BP0502 Integrase, Bordetella pertussis [Q7VSD1]

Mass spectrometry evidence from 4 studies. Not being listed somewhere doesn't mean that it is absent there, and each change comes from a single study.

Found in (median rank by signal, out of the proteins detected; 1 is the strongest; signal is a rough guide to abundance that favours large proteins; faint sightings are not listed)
- cultured cells; no. 540 of 1500 (3 studies, 540 to 780)

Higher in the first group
- hfq deletion vs wild type, both in iron-replete medium — Bordetella pertussis Tohama I cultured in Steiner-Scholte medium — 1.7× (n=4)

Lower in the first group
- iron-depleted vs iron-replete medium, hfq mutant — Bordetella pertussis Tohama I cultured in Steiner-Scholte medium — 1.8× (n=4)
- JN1 rplN 5'-UTR mutant vs wild type — Bordetella pertussis Tohama I bacterial cells grown in Stainer-Scholte medium — 1.8× (n=3)